== Homo sapiens CDC23 (Cell division cycle protein 23 homolog) (entries 1 to 272 of 545) ==

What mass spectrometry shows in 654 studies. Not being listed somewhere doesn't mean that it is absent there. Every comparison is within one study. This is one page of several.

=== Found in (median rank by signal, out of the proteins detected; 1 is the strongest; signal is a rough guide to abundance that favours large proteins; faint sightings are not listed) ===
  HPAC cells; no. 580 of 6100 (1 study)
  giant cell tumor of bone cells; no. 1200 of 7000 (1 study)
  osteosarcoma cells; no. 1300 of 7100 (1 study)
  Mast97 cells; no. 1500 of 8700 (1 study)
  renal proximal tubular epithelial cells; no. 1400 of 7500 (1 study)
  renal proximal tubular epithelial cells (Homo sapiens with BK polyomavirus); no. 1500 of 7500 (1 study)
  AML cells; no. 1300 of 6200 (2 studies, 820 to 1900)
  A549 cells (Homo sapiens with Simian adenovirus Y25 with Severe acute respiratory syndrome coronavirus 2); no. 1400 of 6400 (1 study)
  BLM cells; no. 1700 of 7700 (1 study)
  urothelial cells; no. 1700 of 7500 (1 study)
  urothelial cells (Homo sapiens with BK polyomavirus); no. 1700 of 7500 (1 study)
  HFFF2 cells (Homo sapiens with Human betaherpesvirus 5); no. 1600 of 6800 (1 study)
  osteoblasts; no. 1700 of 7100 (1 study)
  MDA-MB-231-LM2 cells; no. 1600 of 5600 (1 study)
  U1 cells (Homo sapiens with Human immunodeficiency virus 1); no. 1700 of 6400 (1 study)
  293T cells (Homo sapiens with Severe acute respiratory syndrome coronavirus 2); no. 1800 of 7600 (1 study)
  293T cells; no. 1800 of 7600 (1 study)
  143B cells; no. 1400 of 4500 (1 study)
  SK-MEL-147 cells; no. 1900 of 8000 (1 study)
  KCNR cells; no. 2000 of 8700 (1 study)
  HFFF2 cells; no. 1800 of 6700 (1 study)
  T24 cells; no. 1700 of 5700 (3 studies, 1300 to 3100)
  colon; no. 1500 of 4400 (2 studies, 500 to 2500)
  MAST109 cells; no. 2100 of 8700 (1 study)
  NCI-H1975 cells; no. 2000 of 7900 (1 study)
  substantia nigra; no. 920 of 1600 (1 study)
  embryonic stem cells; no. 2000 of 7200 (5 studies, 1400 to 3100)
  SNU-C5 cells (Homo sapiens with Escherichia coli); no. 2300 of 9100 (1 study)
  stem cell-derived cerebral organoids; no. 1800 of 5600 (1 study)
  HBLAK cells; no. 1200 of 2400 (1 study)
  bladder cancer cell lines; no. 1700 of 4900 (1 study)
  GAMG cells; no. 2000 of 7000 (2 studies, 1500 to 2600)
  Flp-In 293 cells; no. 2100 of 7700 (1 study)
  MEL202 R625G-DEG cells; no. 2200 of 7900 (1 study)
  NCI-H1568 cells; no. 2100 of 7200 (1 study)
  T cells; no. 1600 of 4000 (3 studies, 890 to 3100)
  Caco-2 cells; no. 1900 of 5700 (4 studies, 1500 to 2400)
  DLD-1 cells; no. 2200 of 7800 (4 studies, 1600 to 2300)
  GP2d cells; no. 2000 of 6200 (1 study)
  Huh7 cells (Homo sapiens with Severe acute respiratory syndrome coronavirus 2); no. 2200 of 7600 (1 study)
  A431 cells; no. 2300 of 8000 (2 studies, 1800 to 2700)
  PSN1 cells; no. 2400 of 8900 (1 study)
  MCF7 and T47D cells; no. 2200 of 7400 (1 study)
  TEX cells; no. 2100 of 6800 (1 study)
  OVSAHO cells; no. 1800 of 5000 (1 study)
  ES-2 cells; no. 1800 of 4800 (1 study)
  MEG-01 cells; no. 2200 of 7300 (2 studies, 2000 to 2300)
  SNU-C5 cells; no. 2300 of 8000 (1 study)
  SW1990 cells; no. 2200 of 7000 (1 study)
  kidney tubular epithelial cells; no. 2500 of 9200 (1 study)
  cultured cancer cells; no. 2400 of 8300 (1 study)
  VM-Cub-1 cells; no. 1300 of 2400 (1 study)
  CD4+ T cells; no. 2300 of 7700 (2 studies, 1900 to 2700)
  OCI-Ly1 cells; no. 2300 of 7900 (1 study)
  cervical squamous cell carcinoma cells; no. 2100 of 6300 (1 study)
  BT-20 cells; no. 2400 of 8100 (1 study)
  induced pluripotent stem cells; no. 2300 of 7700 (14 studies, middle half 2200 to 2800)
  BE(2)-C cells; no. 2300 of 7400 (1 study)
  LS180 cells; no. 2800 of 11000 (1 study)
  BxPC-3 cells; no. 1500 of 3400 (2 studies)
  NIH:OVCAR-3 cells; no. 1900 of 4900 (1 study)
  BT-549 cells; no. 2300 of 7200 (2 studies, 2200 to 2400)
  dermal microvascular endothelial cells; no. 2200 of 6700 (2 studies, 1300 to 3100)
  MNT-1 cells; no. 2100 of 5800 (2 studies, 1500 to 2600)
  Panc 10.05 cells; no. 2000 of 5500 (1 study)
  ARPE-19 cells; no. 2500 of 8300 (1 study)
  1321N1 cells; no. 2800 of 11000 (1 study)
  NCI-H660 cells; no. 2700 of 9500 (1 study)
  HFFF-TERT fibroblasts (Homo sapiens with Human betaherpesvirus 5); no. 2300 of 7000 (2 studies, 1400 to 3200)
  bone marrow mesenchymal stem cells; no. 2100 of 5500 (2 studies, 1500 to 2600)
  iPSC-derived macrophages; no. 2600 of 9100 (1 study)
  K562 cells; no. 2200 of 6200 (19 studies, middle half 1700 to 2600)
  K029A cells; no. 2300 of 6600 (1 study)
  iPSC-derived dopaminergic neurons; no. 2600 of 8800 (1 study)
  A673 cells; no. 2200 of 6300 (1 study)
  D283 Med cells; no. 2700 of 9600 (1 study)
  BT-474 cells; no. 2200 of 6100 (3 studies, 2100 to 3300)
  glioma stem cells; no. 2300 of 7000 (3 studies, 1700 to 5100)
  Flp-In T-REx 293 cells; no. 2600 of 8300 (1 study)
  Huh7 cells (Homo sapiens with SARS coronavirus); no. 2300 of 6500 (1 study)
  UM-UC-3 cells; no. 1800 of 4100 (2 studies, 1600 to 2000)
  A549-hACE2 cells (Homo sapiens with Severe acute respiratory syndrome coronavirus 2); no. 2300 of 6700 (1 study)
  LS1034 cells; no. 2500 of 7900 (1 study)
  HMy2.C1R cells; no. 2500 of 7700 (1 study)
  2-cell embryo; no. 2200 of 6100 (1 study)
  melanoma; no. 2400 of 7400 (2 studies, 2000 to 2900)
  iPSC-derived neuronal cells; no. 2500 of 7600 (1 study)
  iPSC-derived neural cells; no. 2600 of 8300 (1 study)
  LNCaP AI cells; no. 2400 of 6700 (1 study)
  SaOS-2 cells; no. 2100 of 5400 (2 studies, 1700 to 2500)
  A549-hACE2 cells; no. 2400 of 6700 (1 study)
  KM12 cells; no. 2400 of 6700 (1 study)
  HT-1080 cells; no. 2600 of 8200 (3 studies, 2500 to 3100)
  IGROV1 cells; no. 2100 of 5200 (1 study)
  LM2 cells; no. 2500 of 7400 (1 study)
  KYSE-270 cells; no. 2700 of 8300 (1 study)
  SH-SY5Y cells; no. 2600 of 7500 (12 studies, middle half 2300 to 3200)
  Jurkat cells; no. 2400 of 6700 (12 studies, middle half 2000 to 3000)
  SUM159PT cells; no. 2200 of 5600 (5 studies, 1800 to 3500)
  T47D cells; no. 2300 of 5900 (3 studies, 2300 to 2400)
  SW480 cells; no. 2500 of 6900 (7 studies, 1700 to 3100)
  A-498 cells; no. 2600 of 7400 (1 study)
  A549 cells (Homo sapiens with Influenza B virus); no. 2200 of 5300 (1 study)
  trophectoderm-like cells; no. 2800 of 8600 (1 study)
  U937 cells; no. 2400 of 6100 (4 studies, 1600 to 3000)
  pancreatic cancer cells; no. 2400 of 6300 (3 studies, 1500 to 3000)
  HFFF-TERT fibroblasts; no. 2500 of 6900 (2 studies, 2200 to 2800)
  MDA-MB-231 cells; no. 2300 of 5900 (19 studies, middle half 2200 to 3200)
  HEK293 cells; no. 2500 of 6900 (35 studies, middle half 2200 to 3100)
  A549 cells (Homo sapiens with Human adenovirus C serotype 5); no. 2300 of 5600 (1 study)
  JHOC-5 cells; no. 2600 of 6900 (2 studies, 1900 to 3200)
  fibroblasts; no. 2600 of 7000 (4 studies, 2400 to 4500)
  hematopoietic stem cells; no. 1800 of 3500 (1 study)
  mesangial cells; no. 2600 of 6800 (1 study)
  iPS cells; no. 2000 of 4300 (3 studies, 1800 to 3100)
  A549 cells (Homo sapiens with Influenza A virus); no. 2600 of 7100 (4 studies, 2200 to 3000)
  germinal vesicle oocytes; no. 2400 of 6000 (1 study)
  HEK293 Flp-In cells; no. 2900 of 8400 (1 study)
  HFFF-TERT fibroblasts (Homo sapiens with Vaccinia virus); no. 2600 of 6900 (2 studies, 2300 to 2900)
  AsPC-1 cells; no. 2600 of 6700 (1 study)
  H1299 cells; no. 2700 of 7500 (2 studies, 2600 to 2900)
  keratinocytes; no. 2000 of 4200 (3 studies, 1400 to 3100)
  QH cells; no. 1900 of 3500 (1 study)
  MRC-5 cells (Homo sapiens with Simian adenovirus Y25 with Severe acute respiratory syndrome coronavirus 2); no. 2400 of 5900 (1 study)
  NALM-6 cells; no. 2900 of 8100 (1 study)
  LNCaP cells; no. 2600 of 6400 (4 studies, 2200 to 3300)
  SU.86.86 cells; no. 2800 of 7900 (1 study)
  HEK293T cells; no. 2500 of 6300 (28 studies, middle half 2200 to 3100)
  fibroblasts (Homo sapiens with Human betaherpesvirus 5); no. 2700 of 6900 (1 study)
  iPSC-derived cardiac cells; no. 2700 of 6800 (1 study)
  SW1710 cells; no. 1600 of 2500 (1 study)
  Hep3B2.1-7 cells; no. 2600 of 6600 (1 study)
  OCI-AML3 cells; no. 2100 of 4300 (3 studies, 2000 to 3100)
  MV4-11 cells; no. 2700 of 7000 (4 studies, 2500 to 3000)
  THP-1 macrophages (Homo sapiens with Vaccinia virus); no. 2800 of 7200 (1 study)
  SW480 and SW620 cells; no. 2000 of 3700 (1 study)
  A549 cells; no. 2700 of 6700 (22 studies, middle half 2200 to 3100)
  EA.hy926 cells; no. 2900 of 7900 (2 studies, 2800 to 3000)
  A375 cells; no. 2600 of 6200 (10 studies, middle half 2200 to 3100)
  hESC-derived organoids; no. 2800 of 7200 (1 study)
  U2OS cells; no. 2700 of 6700 (12 studies, middle half 2100 to 3300)
  colorectal cancer organoids; no. 2600 of 6300 (2 studies, 2200 to 3000)
  induced neurons; no. 2900 of 7600 (3 studies, 1900 to 3200)
  SNU-423 cells; no. 2700 of 6600 (1 study)
  neural stem cells; no. 3000 of 8400 (2 studies, 2500 to 3500)
  HaCaT cells; no. 3000 of 8400 (3 studies, 2700 to 3700)
  OV81.2 cells; no. 2800 of 7200 (1 study)
  Calu-3 cells (Homo sapiens with Severe acute respiratory syndrome coronavirus 2); no. 2800 of 7400 (2 studies, 2500 to 3200)
  SW620 cells; no. 2700 of 6800 (3 studies, 1700 to 2800)
  Caco-2 cells (Homo sapiens with Severe acute respiratory syndrome coronavirus 2); no. 2400 of 5200 (3 studies, 1600 to 2800)
  SK-BR-3 cells; no. 2500 of 5600 (1 study)
  glioblastoma cells; no. 2700 of 6800 (4 studies, 2000 to 3500)
  TIG-3 cells; no. 2700 of 6700 (1 study)
  cholangiocytes; no. 2900 of 7500 (1 study)
  MCF-7 cells; no. 2800 of 7000 (14 studies, middle half 2300 to 3000)
  limbal epithelial stem cells; no. 2200 of 4100 (1 study)
  SCaBER cells; no. 2500 of 5400 (1 study)
  HPNE cells; no. 2400 of 4900 (1 study)
  T-REx-293 cells; no. 2800 of 7100 (2 studies, 2500 to 3200)
  N/TERT-1 keratinocytes; no. 2800 of 6900 (1 study)
  iPSC-derived microglia; no. 2800 of 6700 (2 studies, 2700 to 2800)
  MIA PaCa-2 cells; no. 2700 of 6100 (8 studies, middle half 2000 to 3000)
  MDA-MB-468 cells; no. 2800 of 6700 (3 studies, 2100 to 3600)
  H460 cells; no. 2400 of 4800 (2 studies, 1800 to 2900)
  liver sinusoidal endothelial cells; no. 2800 of 6800 (1 study)
  HAP1 cells; no. 2900 of 7100 (10 studies, middle half 2400 to 3100)
  Kasumi-1 cells; no. 2400 of 5000 (2 studies, 2100 to 2800)
  lymphoma cell lines; no. 3300 of 9100 (1 study)
  glioblastoma stem cells; no. 2000 of 3400 (1 study)
  KURAMOCHI cells; no. 2400 of 5100 (1 study)
  MCF10A cells; no. 2900 of 7200 (5 studies, 2000 to 3200)
  pluripotent stem cells; no. 2600 of 5600 (1 study)
  SKOV3-IP1 cells; no. 2700 of 6300 (1 study)
  DAOY cells; no. 2700 of 5900 (2 studies, 2300 to 3000)
  ML-2 cells; no. 2600 of 5800 (1 study)
  mesenchymal stem cells; no. 2900 of 6900 (2 studies, 2500 to 3200)
  HCCLM3 cells; no. 2600 of 5800 (1 study)
  MRC-5 cells; no. 2400 of 4700 (2 studies, 2200 to 2500)
  PC-3 cells; no. 2900 of 6900 (5 studies, 2500 to 3300)
  A1847 cells; no. 2300 of 4400 (1 study)
  MM6 cells; no. 2700 of 5900 (1 study)
  iPSC-derived cardiomyocyte differentiation culture; no. 2300 of 4400 (1 study)
  A2780 cells; no. 3000 of 7300 (3 studies, 1600 to 3400)
  SEM cells; no. 3200 of 8100 (1 study)
  THP-1 cells; no. 2700 of 5900 (13 studies, middle half 2300 to 2800)
  LUHMES cells; no. 2400 of 4700 (2 studies, 2400 to 2500)
  SW1463 cells; no. 3300 of 8600 (1 study)
  vertebra bone marrow; no. 2600 of 5400 (1 study)
  UT-7 cells; no. 2700 of 5900 (1 study)
  Ewing sarcoma xenograft tumors (Homo sapiens with Mus musculus); no. 2600 of 5600 (1 study)
  PLB-985 cells; no. 2700 of 5900 (1 study)
  HT-29 cells; no. 3200 of 8300 (4 studies, 1600 to 4200)
  OECM-1 cells; no. 2900 of 6700 (1 study)
  RKO cells; no. 2800 of 6500 (4 studies, 1800 to 3100)
  embryoid bodies; no. 3000 of 7200 (1 study)
  Mono-Mac-6 cells; no. 2700 of 6000 (1 study)
  RD cells; no. 3100 of 7700 (2 studies, 2700 to 3500)
  GSC456 glioblastoma stem cells; no. 3000 of 7000 (1 study)
  CD34+ hematopoietic stem/progenitor cells; no. 3000 of 7000 (1 study)
  Calu-3 cells; no. 3000 of 7400 (1 study)
  iPSC-derived cardiomyocytes; no. 3300 of 8600 (2 studies, 2700 to 3800)
  MOLT-4 cells; no. 2700 of 5600 (2 studies, 2400 to 3000)
  Ramos cells; no. 2900 of 6700 (2 studies, 2400 to 3400)
  RS4;11 cells; no. 2700 of 5800 (1 study)
  PNT1A cells; no. 2600 of 5300 (1 study)
  Burkitt lymphoma tumor; no. 2500 of 4900 (1 study)
  SK-MEL-28 cells; no. 3700 of 11000 (1 study)
  placenta barrier model; no. 3000 of 7000 (1 study)
  Merkel cell carcinoma xenograft tumor (Homo sapiens with Mus musculus); no. 3700 of 11000 (1 study)
  A549-ACE2 cells; no. 2800 of 6000 (2 studies, 2200 to 3400)
  WM239A cells; no. 3100 of 7200 (1 study)
  CD4+ CAR-T cells; no. 2600 of 5100 (1 study)
  NLF cells; no. 2200 of 3600 (1 study)
  JeKo-1 cells; no. 2700 of 5500 (1 study)
  THP-1 cells (Homo sapiens with Semliki Forest virus); no. 2500 of 4900 (1 study)
  LN-229 cells; no. 1900 of 2900 (1 study)
  OKF6/TERT1 cells; no. 2300 of 4100 (1 study)
  HEK293A cells; no. 2400 of 4400 (1 study)
  SK-OV-3 cells; no. 2500 of 4900 (2 studies, 2500 to 2600)
  foreskin fibroblasts; no. 3100 of 7200 (1 study)
  COR-L24 cells; no. 3400 of 8500 (1 study)
  SK-N-BE(2) cells; no. 3000 of 6600 (2 studies, 2800 to 3100)
  skeletal muscle fibers; no. 1900 of 2800 (2 studies, 1700 to 2200)
  colorectal tumor; no. 3300 of 8000 (2 studies, 2300 to 4300)
  A375R cells; no. 2800 of 5600 (1 study)
  AC16 cells; no. 3000 of 6500 (2 studies)
  medulloblastoma tumor; no. 3400 of 8300 (1 study)
  neural progenitor cells; no. 3200 of 7300 (3 studies, 2200 to 3300)
  EGI-1 cells; no. 2800 of 5800 (1 study)
  hTERT RPE-1 cells; no. 3300 of 7800 (2 studies, 3000 to 3500)
  tumor pericytes; no. 2800 of 5600 (1 study)
  QBI-293 cells; no. 3100 of 7000 (1 study)
  HFF-1 cells; no. 3200 of 7200 (2 studies, 3100 to 3200)
  prostate cancer organoids; no. 3100 of 7100 (1 study)
  A549-ACE2 cells (Homo sapiens with Severe acute respiratory syndrome coronavirus 2); no. 2900 of 6000 (2 studies, 2200 to 3600)
  pancreatic stellate cells; no. 2400 of 4200 (1 study)
  HepG2 cells; no. 3300 of 7800 (12 studies, middle half 2700 to 3600)
  RCC4 cells; no. 3000 of 6300 (1 study)
  NBL-S cells; no. 2400 of 3900 (1 study)
  SIG-M5 cells; no. 2900 of 5800 (1 study)
  NB4 cells; no. 2900 of 6000 (1 study)
  lung tumor; no. 3100 of 6800 (2 studies, 2000 to 4200)
  pericytes; no. 3100 of 6500 (1 study)
  ovarian clear cell carcinoma cells; no. 3000 of 6100 (1 study)
  PANC-1 cells; no. 3400 of 7800 (3 studies, 3400 to 3500)
  cultured breast cell line; no. 3200 of 6900 (1 study)
  SD-1 cells; no. 2900 of 5700 (1 study)
  LX-2 cells; no. 3300 of 7300 (2 studies, 3000 to 3500)
  cancer cell lines; no. 3100 of 6600 (1 study)
  cultured adipocytes; no. 3000 of 6000 (1 study)
  THP-1 macrophages; no. 2900 of 5500 (5 studies, 2800 to 3600)
  MOLM-13 cells; no. 2900 of 5800 (3 studies, 2400 to 3200)
  HEL92.1.7 cells; no. 2900 of 5800 (1 study)
  Huh7 cells; no. 3300 of 7400 (9 studies, middle half 3100 to 4000)
  HLE-B3 cells; no. 2600 of 4600 (1 study)
  fibroblasts (Homo sapiens with human cytomegalovirus); no. 3100 of 6600 (1 study)
  KM12L4a cells; no. 2900 of 5600 (1 study)
  N/TERT keratinocytes; no. 2700 of 4700 (1 study)
  Huh7 cells (Homo sapiens with MERS coronavirus); no. 3200 of 6900 (1 study)
  VCaP cells; no. 3100 of 6300 (2 studies, 2600 to 3500)
  lentoid bodies; no. 3600 of 8700 (1 study)
  MM.1S cells; no. 3200 of 6900 (4 studies, 3000 to 3800)
  EOL-1 cells; no. 3000 of 5900 (1 study)
  brain microvascular endothelial cells; no. 2900 of 5300 (3 studies, 2800 to 4400)
  exocrine pancreas parenchyma; no. 3000 of 5900 (1 study)
  iPSC-derived endothelial cells; no. 3200 of 6700 (1 study)
  NB1 cells; no. 3600 of 8300 (2 studies, 2800 to 4400)
  DU145 cells; no. 3100 of 6200 (2 studies, 2500 to 3700)
  iPSC-derived neurons; no. 3200 of 6800 (6 studies, 2500 to 4100)
  iPSC-derived retinal pigment epithelium; no. 3400 of 7600 (1 study)
  TT cells; no. 3600 of 8100 (1 study)
  cardiac endothelial cells; no. 3600 of 8400 (1 study)